Title: Plasmodium falciparum 60S acidic ribosomal protein P0 (PF3D7_1130200) [Q8II61]

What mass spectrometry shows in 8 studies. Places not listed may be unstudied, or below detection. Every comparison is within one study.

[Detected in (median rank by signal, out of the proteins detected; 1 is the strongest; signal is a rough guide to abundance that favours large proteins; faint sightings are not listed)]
  asexual blood stage (Plasmodium falciparum with Homo sapiens): no. 63 of 5900 (1 study)
  cultured cells: no. 72 of 3500 (3 studies, 36 to 97)
  cultured cells (Plasmodium falciparum with Homo sapiens): no. 62 of 2500 (1 study)
  gametocytes: no. 130 of 4300 (1 study)
  stage V gametocytes: no. 180 of 2300 (1 study)

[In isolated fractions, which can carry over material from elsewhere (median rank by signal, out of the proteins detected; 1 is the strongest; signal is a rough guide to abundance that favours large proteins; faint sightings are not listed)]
  gametocytes, 45-60% sucrose fraction: no. 160 of 1700 (1 study)
  gametocytes, 35-45% sucrose fraction: no. 200 of 1700 (1 study)
  gametocytes, 25-35% sucrose fraction: no. 220 of 1600 (1 study)

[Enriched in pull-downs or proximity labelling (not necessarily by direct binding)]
  probe 1590 pull-down vs DMSO control — probe pull-downs from saponin-freed Plasmodium falciparum 3D7 blood-stage parasites — quantified only in probe 1590 (n=3)
  probe 1591 pull-down vs DMSO control — probe pull-downs from saponin-freed Plasmodium falciparum 3D7 blood-stage parasites — quantified only in probe 1591 (n=3)